Mouse neocortex proteome at birth versus embryonic day 17 [1-219 of 439]

Whole neocortex of CD-1 mice on the day of birth was compared with tissue from embryos at embryonic day 17. Neurogenesis is ending over this period, and astrocytes begin to be produced in number. Each sample pooled neocortices from several litters.

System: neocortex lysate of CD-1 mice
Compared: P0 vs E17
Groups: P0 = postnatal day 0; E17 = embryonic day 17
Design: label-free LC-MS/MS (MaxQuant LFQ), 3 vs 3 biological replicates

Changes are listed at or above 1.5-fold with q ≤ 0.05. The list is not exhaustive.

Of 4527 proteins compared, 242 were higher and 197 lower in “P0” than in “E17”.

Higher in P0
Gene,Fold change,Same direction in,q
Grm3,12-fold,3/3,0.003
Slc12a5,6-fold,3/3,0.05
Slc1a2,5.2-fold,3/3,0.002
Fabp3,5.1-fold,3/3,0.001
Vsnl1,4.9-fold,3/3,0.002
Atp1b1,4.6-fold,3/3,0.0009
Chd5,4.4-fold,2/2,0.006
Prkcb,4.4-fold,3/3,0.001
Ntng1,4.2-fold,2/2,0.02
Sez6l2,4.1-fold,3/3,0.02
Dpp6,4-fold,3/3,0.008
Cntn1,3.9-fold,3/3,0.004
Osbpl1a,3.9-fold,3/3,0.001
Tnr,3.8-fold,3/3,0.002
Bcan,3.8-fold,3/3,0.01
Aldh1l1,3.7-fold,3/3,0.04
Serpine2,3.6-fold,3/3,0.005
Grm5,3.5-fold,3/3,0.005
Adap1,3.5-fold,3/3,0.003
Ptgds,3.5-fold,3/3,0.001
Atp1a2,3.4-fold,3/3,0.02
Acsbg1,3.4-fold,3/3,0.01
Cnrip1,3.4-fold,3/3,0.001
Gucy1b1,3.3-fold,3/3,0.002
Kng1,3.3-fold,3/3,0.002
Gnaz,3.2-fold,3/3,0.009
Tnc,3.1-fold,3/3,0.001
Pitpnm1,3.1-fold,3/3,0.004
Comtd1,3.1-fold,3/3,0.04
C3,3-fold,3/3,0.008
Eno2,2.9-fold,3/3,0.009
Phf24,2.9-fold,3/3,0.008
Cnksr2,2.9-fold,3/3,0.03
Pak6,2.9-fold,3/3,0.03
Stx1a,2.9-fold,3/3,0.003
Me1,2.9-fold,3/3,0.005
Ncald,2.8-fold,3/3,0.001
Cadm2,2.8-fold,3/3,0.04
Acsl1,2.8-fold,3/3,0.002
Mef2c,2.8-fold,3/3,0.008
Lsamp,2.8-fold,3/3,0.02
Camk4,2.7-fold,3/3,0.03
Camkv,2.7-fold,3/3,0.002
Chgb,2.7-fold,2/2,0.03
Rap1gap,2.7-fold,3/3,0.008
Ngef,2.7-fold,3/3,0.02
Fah,2.7-fold,2/2,0.03
Gabrg2,2.7-fold,3/3,0.03
Pgm2l1,2.7-fold,3/3,0.002
Hpcal4,2.7-fold,3/3,0.01
Rph3a,2.7-fold,2/2,0.04
Snca,2.7-fold,3/3,0.006
Gucy1a1,2.7-fold,3/3,0.002
Glul,2.6-fold,3/3,0.002
Shroom2,2.6-fold,3/3,0.004
Cst3,2.6-fold,3/3,0.02
Slc1a3,2.6-fold,3/3,0.05
Gabbr1,2.6-fold,3/3,0.006
Atp1a3,2.6-fold,3/3,0.002
Tuba4a,2.6-fold,3/3,0.03
Plg,2.6-fold,3/3,0.01
Syngap1,2.5-fold,3/3,0.004
Khdrbs3,2.5-fold,3/3,0.001
Lingo1,2.5-fold,3/3,0.004
Fbxo41,2.5-fold,3/3,0.005
Nrxn1,2.5-fold,3/3,0.03
Ntrk2,2.5-fold,3/3,0.004
Rap1gap2,2.5-fold,2/2,0.03
Igsf21,2.4-fold,3/3,0.01
Tppp3,2.4-fold,3/3,0.01
Amph,2.4-fold,3/3,0.01
Ncdn,2.4-fold,3/3,0.004
Gnai1,2.4-fold,3/3,0.03
Map6,2.4-fold,3/3,0.004
Pacsin1,2.4-fold,3/3,0.008
Satb1,2.4-fold,3/3,0.03
Apoa4,2.3-fold,3/3,0.002
Dnm1,2.3-fold,3/3,0.03
Cp,2.3-fold,3/3,0.04
Psd3,2.3-fold,3/3,0.05
Pde2a,2.2-fold,3/3,0.01
Stmn2,2.2-fold,3/3,0.006
Pkia,2.2-fold,3/3,0.03
Ptn,2.2-fold,3/3,0.01
Agap2,2.2-fold,3/3,0.01
Csmd2,2.2-fold,3/3,0.03
Kiaa1549,2.2-fold,3/3,0.01
Stmn3,2.2-fold,3/3,0.008
Akap12,2.2-fold,3/3,0.008
Abr,2.2-fold,3/3,0.006
Nptn,2.2-fold,3/3,0.01
Lmtk3,2.2-fold,3/3,0.01
Ncan,2.2-fold,3/3,0.001
A2m,2.1-fold,3/3,0.03
Cep170b,2.1-fold,3/3,0.02
Plxna1,2.1-fold,3/3,0.006
Snap91,2.1-fold,3/3,0.004
Sv2a,2.1-fold,3/3,0.008
Opcml,2.1-fold,3/3,0.02
Cyth3,2.1-fold,3/3,0.01
Camk2a,2.1-fold,3/3,0.04
Atp2b1,2.1-fold,3/3,0.003
Sugp2,2.1-fold,3/3,0.003
Gprin1,2.1-fold,3/3,0.02
Dync1i1,2.1-fold,3/3,0.02
Gap43,2.1-fold,3/3,0.03
Scn2a,2-fold,3/3,0.04
Chl1,2-fold,3/3,0.01
Ntm,2-fold,3/3,0.03
Crym,2-fold,3/3,0.01

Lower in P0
Gene,Fold change,Same direction in,q
Smc4,7.1-fold,3/3,0.001
Ncapd2,6.7-fold,3/3,0.001
Lig1,6.4-fold,3/3,0.002
Top2a,6.3-fold,2/2,0.002
Skic3,6-fold,2/2,0.001
Cand2,5.9-fold,3/3,0.003
Rrm1,5.8-fold,3/3,0.0009
Uhrf1,5.6-fold,2/2,0.02
Mcm5,5.1-fold,3/3,0.0009
Pcna,5.1-fold,3/3,0.002
Ncaph,5-fold,2/2,0.03
Sec63,4.6-fold,2/2,0.005
Ncapg,4.5-fold,3/3,0.02
Flnb,4.2-fold,3/3,0.002
Zcchc3,4.1-fold,3/3,0.04
Dnaaf5,4-fold,2/2,0.01
Hmgb2,3.9-fold,3/3,0.005
Rcor2,3.9-fold,3/3,0.002
Kif11,3.8-fold,2/2,0.02
Msh6,3.8-fold,3/3,0.001
Skic2,3.6-fold,3/3,0.01
Smarca5,3.5-fold,3/3,0.01
Prim2,3.5-fold,3/3,0.002
Mcm3,3.5-fold,3/3,0.001
Rcc2,3.4-fold,3/3,0.002
Pold1,3.3-fold,3/3,0.04
Pbk,3.3-fold,3/3,0.001
Mcm7,3.3-fold,3/3,0.001
Ftl1,3.2-fold,2/2,0.01
Itga6,3.2-fold,2/2,0.004
Rpa2,3.1-fold,2/2,0.007
Ppp2r1b,3.1-fold,3/3,0.006
Mcam,3.1-fold,2/2,0.004
Sorbs2,3.1-fold,3/3,0.03
Pum3,3-fold,2/2,0.006
Shmt1,3-fold,3/3,0.02
Gins3,3-fold,2/2,0.01
Smc2,3-fold,3/3,0.002
Psat1,2.9-fold,3/3,0.001
Rpa3,2.9-fold,3/3,0.01
Mcm2,2.9-fold,3/3,0.005
Msh2,2.8-fold,3/3,0.04
Rfc4,2.8-fold,3/3,0.03
Mcm4,2.8-fold,3/3,0.003
Smarcad1,2.8-fold,3/3,0.02
Kpna2,2.8-fold,3/3,0.02
Pard6b,2.7-fold,3/3,0.03
Serpina6,2.7-fold,3/3,0.01
Mcm6,2.7-fold,3/3,0.002
Dnajc7,2.7-fold,3/3,0.01
Igf2bp2,2.6-fold,3/3,0.02
Serpinh1,2.6-fold,3/3,0.005
Nt5dc2,2.6-fold,3/3,0.005
Atm,2.6-fold,3/3,0.006
Dut,2.5-fold,3/3,0.002
Syne2,2.5-fold,3/3,0.002
Stag2,2.5-fold,3/3,0.009
Tmod3,2.5-fold,3/3,0.01
Rpa1,2.4-fold,3/3,0.008
Rbpj,2.4-fold,2/2,0.04
Tpr,2.4-fold,3/3,0.005
Ten1,2.3-fold,2/2,0.04
Fhl1,2.3-fold,3/3,0.02
Flna,2.3-fold,3/3,0.002
Nup98,2.3-fold,3/3,0.01
Mdk,2.3-fold,3/3,0.01
Acp2,2.2-fold,2/2,0.03
Iqgap1,2.2-fold,3/3,0.02
Dhx36,2.2-fold,3/3,0.01
Hdac1,2.2-fold,3/3,0.006
Lrrc59,2.2-fold,3/3,0.004
Aldh16a1,2.2-fold,3/3,0.008
Ivns1abp,2.2-fold,3/3,0.02
Gpc4,2.2-fold,3/3,0.01
Pola2,2.2-fold,3/3,0.01
Dnmt1,2.2-fold,3/3,0.04
Hnrnpll,2.1-fold,3/3,0.04
Dhfr,2.1-fold,3/3,0.003
Lsm6,2.1-fold,3/3,0.01
Hdac8,2.1-fold,2/2,0.04
Bysl,2.1-fold,3/3,0.02
Ube2l3,2.1-fold,3/3,0.005
Bhlhe22/Bhlhe23,2.1-fold,3/3,0.04
Samhd1,2.1-fold,3/3,0.05
Gatad2a,2.1-fold,3/3,0.03
Gins2,2.1-fold,2/2,0.04
Rnaseh2a,2.1-fold,3/3,0.01
Supt6h,2-fold,3/3,0.04
Hbz,2-fold,3/3,0.05
Ezr,2-fold,3/3,0.002
Gng5,2-fold,3/3,0.02
Nfib,2-fold,3/3,0.02
Ap3b1,2-fold,3/3,0.01
Ezh2,2-fold,2/2,0.04
Hat1,2-fold,3/3,0.01
Smc3,2-fold,3/3,0.009
Rock1,2-fold,3/3,0.03
Snrpg,2-fold,3/3,0.02
Akt2,2-fold,3/3,0.02
Dcaf8,1.9-fold,3/3,0.01
Igf2bp1,1.9-fold,3/3,0.004
Crkl,1.9-fold,3/3,0.01
Crabp1,1.9-fold,2/2,0.04
Mdn1,1.9-fold,3/3,0.009
Rnaseh2b,1.9-fold,2/2,0.04
Rpl21,1.9-fold,3/3,0.04
Nup133,1.9-fold,3/3,0.02
Dcc,1.9-fold,3/3,0.01
Srsf3,1.9-fold,3/3,0.01

Astrocyte proteins rise, including the glutamate transporter Slc1a2, Aldh1l1, Atp1a2 and Acsbg1, together with the neuronal chloride transporter KCC2 (Slc12a5) and the matrix proteoglycan brevican. Condensin subunits, MCM helicases, Pcna and Top2a fall as proliferation winds down.